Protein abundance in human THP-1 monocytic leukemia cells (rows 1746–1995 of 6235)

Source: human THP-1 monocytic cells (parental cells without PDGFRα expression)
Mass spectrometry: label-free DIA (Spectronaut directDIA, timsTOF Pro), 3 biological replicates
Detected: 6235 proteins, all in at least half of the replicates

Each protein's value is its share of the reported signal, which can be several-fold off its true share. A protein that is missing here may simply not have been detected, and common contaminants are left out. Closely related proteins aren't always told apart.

DDRGK1: 100 ppm
TASOR: 100 ppm
RPL7L1: 100 ppm
SCO1: 100 ppm
KYNU: 100 ppm
INTS11: 100 ppm
CHERP: 100 ppm
RBM10: 100 ppm
AP3D1: 100 ppm
NIFK: 100 ppm
RBX1: 100 ppm
TP53RK: 100 ppm
FTL: 100 ppm
PRPF38B: 99 ppm
BCCIP: 99 ppm
PWP2: 99 ppm
PLRG1: 99 ppm
CASP8: 99 ppm
SPTAN1: 99 ppm
MFSD10: 99 ppm
SLC25A20: 99 ppm
DNASE2: 99 ppm
RNPS1: 99 ppm
NIPSNAP3A: 99 ppm
GOT1: 99 ppm
RAB3GAP1: 99 ppm
COPS2: 98 ppm
FAM50A: 98 ppm
SNX1: 98 ppm
ALOX5AP: 98 ppm
COPZ1: 98 ppm
LARP7: 98 ppm
TMEM33: 98 ppm
RDH11: 98 ppm
IWS1: 98 ppm
MCCC1: 98 ppm
SNRNP40: 98 ppm
CD2AP: 98 ppm
SUMO2: 98 ppm
MRI1: 98 ppm
PSME4: 98 ppm
FAM120A: 98 ppm
PDS5B: 98 ppm
KIFC1: 98 ppm
PPP1CC: 97 ppm
EXOSC6: 97 ppm
CCDC6: 97 ppm
TES: 97 ppm
SH3GL1: 97 ppm
GLB1: 97 ppm
FCGRT: 97 ppm
RIC8A: 97 ppm
CLPTM1: 97 ppm
TMX2: 97 ppm
ATG3: 97 ppm
NUP160: 97 ppm
THOP1: 97 ppm
RBM12B: 97 ppm
ATP6V0D1: 97 ppm
ENOPH1: 97 ppm
PPAN: 97 ppm
SF3B4: 97 ppm
FIP1L1: 96 ppm
MGAT2: 96 ppm
ACOX1: 96 ppm
XRCC4: 96 ppm
CNOT3: 96 ppm
NCAPD2: 96 ppm
SH3KBP1: 96 ppm
CTR9: 96 ppm
BTK: 96 ppm
HDHD2: 96 ppm
DERL1: 96 ppm
NUBP2: 96 ppm
PTK2B: 96 ppm
LARS2: 96 ppm
SMARCB1: 96 ppm
PATL1: 95 ppm
DDX52: 95 ppm
ZC3H11A: 95 ppm
PRRC2A: 95 ppm
PARP14: 95 ppm
LAMTOR4: 95 ppm
VAMP7: 95 ppm
CLPX: 95 ppm
GIT2: 95 ppm
DCAF7: 95 ppm
NKRF: 95 ppm
MYEF2: 95 ppm
EHMT1: 95 ppm
LSM8: 95 ppm
MANF: 95 ppm
FOXK2: 95 ppm
LIMA1: 95 ppm
TBL1XR1: 95 ppm
RRP9: 95 ppm
FKBP2: 95 ppm
NDUFA12: 94 ppm
ACTR1A: 94 ppm
YME1L1: 94 ppm
NIPSNAP2: 94 ppm
EBP: 94 ppm
PBDC1: 94 ppm
GNB4: 94 ppm
STX4: 94 ppm
PLXNB2: 94 ppm
RABL3: 94 ppm
NME3: 94 ppm
CLASP2: 94 ppm
HVCN1: 94 ppm
CHD1L: 94 ppm
PDCD6: 94 ppm
METAP2: 94 ppm
SATB2: 93 ppm
ABHD16A: 93 ppm
VAV3: 93 ppm
PCYT1A: 93 ppm
SEL1L: 93 ppm
VPS4B: 93 ppm
SCAMP2: 93 ppm
DDAH2: 93 ppm
UGDH: 93 ppm
MRPL13: 93 ppm
TSG101: 93 ppm
ALAD: 92 ppm
DNAJC2: 92 ppm
SLTM: 92 ppm
TRMT2A: 92 ppm
EEA1: 92 ppm
ARL2: 92 ppm
PIP4K2A: 92 ppm
SDC2: 92 ppm
SKIC8: 92 ppm
MYADM: 92 ppm
POLD2: 92 ppm
NIPSNAP1: 92 ppm
PCCB: 92 ppm
DPAGT1: 92 ppm
ABCD1: 92 ppm
ANO6: 92 ppm
AASDHPPT: 92 ppm
PTDSS1: 92 ppm
SCO2: 92 ppm
MRPL58: 92 ppm
ATOX1: 91 ppm
PPP1R12A: 91 ppm
CKAP4: 91 ppm
ARL1: 91 ppm
CPSF1: 91 ppm
DDX41: 91 ppm
PTPN1: 91 ppm
GM2A: 91 ppm
RER1: 91 ppm
SNU13: 91 ppm
POLR1C: 91 ppm
TPD52: 91 ppm
TNFAIP8L2: 91 ppm
FAF2: 91 ppm
OPLAH: 91 ppm
GOLGA3: 91 ppm
RPRD1B: 90 ppm
ACACA: 90 ppm
ACOT7: 90 ppm
PIN1: 90 ppm
PKN1: 90 ppm
KDM3B: 90 ppm
GYG1: 90 ppm
PGRMC2: 90 ppm
STING1: 90 ppm
ARFGAP3: 90 ppm
CRELD2: 90 ppm
TMEM97: 90 ppm
EHD1: 90 ppm
DNPEP: 90 ppm
RAE1: 90 ppm
ECPAS: 90 ppm
CEBPA: 90 ppm
H1-6: 90 ppm
SRPK1: 90 ppm
MRPL39: 90 ppm
FCGR1A: 90 ppm
MSRA: 89 ppm
CTNNBL1: 89 ppm
ACO1: 89 ppm
PPME1: 89 ppm
GGH: 89 ppm
ZNF638: 89 ppm
PRIM1: 89 ppm
SIN3A: 89 ppm
SMARCA2: 89 ppm
NHLRC2: 89 ppm
STRBP: 89 ppm
UTP3: 89 ppm
OSBP: 89 ppm
LANCL1: 89 ppm
TST: 89 ppm
TCIRG1: 89 ppm
ACSL1: 89 ppm
DNAJC11: 88 ppm
ATAD1: 88 ppm
NDUFB10: 88 ppm
CEBPZ: 88 ppm
GPX7: 88 ppm
HEBP1: 88 ppm
GATAD2A: 88 ppm
CYBC1: 88 ppm
RALB: 88 ppm
TPD52L2: 88 ppm
TAX1BP1: 88 ppm
WDHD1: 88 ppm
RANBP3: 88 ppm
ZRANB2: 88 ppm
THG1L: 88 ppm
THBD: 88 ppm
TK1: 88 ppm
CBL: 88 ppm
PSMG2: 88 ppm
AAMP: 88 ppm
P4HA1: 88 ppm
DCK: 88 ppm
RANBP2: 88 ppm
TAOK3: 87 ppm
EPB41: 87 ppm
CELF1: 87 ppm
PAIP1: 87 ppm
POLD3: 87 ppm
PDE12: 87 ppm
GOLPH3: 87 ppm
ELMO2: 87 ppm
YIPF3: 87 ppm
NUP155: 87 ppm
MCMBP: 87 ppm
SGTA: 87 ppm
NUP88: 87 ppm
DSTN: 87 ppm
RFX5: 87 ppm
UBE2Q1: 87 ppm
CHMP1B: 87 ppm
DOK2: 87 ppm
UBQLN1: 87 ppm
MRPL17: 87 ppm
SCYL1: 87 ppm
NOL6: 86 ppm
PMM2: 86 ppm
TOM1: 86 ppm
CUL3: 86 ppm
OTULIN: 86 ppm
NDUFA9: 86 ppm
ARMC6: 86 ppm
GPAA1: 86 ppm